Metabolites identified in the cecum of pregnant mice at embryonic day 17.5

Cecum was collected from pregnant mice at day 17.5 of gestation, and its small molecules were identified by untargeted LC-MS/MS with spectral library matching. The dams came from a maternal immune activation study in which dams were injected with poly(I:C), a synthetic double-stranded RNA that mimics viral infection, or with saline. Some dams also received streptomycin, an antibiotic that depletes gut bacteria. The list pools all of these conditions.

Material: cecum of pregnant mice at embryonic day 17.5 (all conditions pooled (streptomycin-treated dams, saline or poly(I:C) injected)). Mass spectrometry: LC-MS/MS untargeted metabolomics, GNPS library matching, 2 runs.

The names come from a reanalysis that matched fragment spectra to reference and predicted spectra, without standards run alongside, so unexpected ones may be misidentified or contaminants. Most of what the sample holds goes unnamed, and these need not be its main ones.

{"name": "Equol", "runs seen in": "2/2"}
{"name": "Tyrosine", "runs seen in": "2/2"}
{"name": "Adenosine", "runs seen in": "1/2"}
{"name": "Cholic acid", "runs seen in": "1/2"}
{"name": "Diferuloylputrescine", "runs seen in": "1/2"}
{"name": "Glutamic acid", "runs seen in": "1/2"}
{"name": "Inosine", "runs seen in": "1/2"}
{"name": "O-Desmethylangolensin", "runs seen in": "1/2"}
{"name": "Phenylalanine", "runs seen in": "1/2"}

Equol and O-desmethylangolensin are made by gut bacteria from soy isoflavones, so they probably come from the soy in standard chow. Diferuloylputrescine is a plant compound and is also most likely dietary. Cholic acid is a primary bile acid.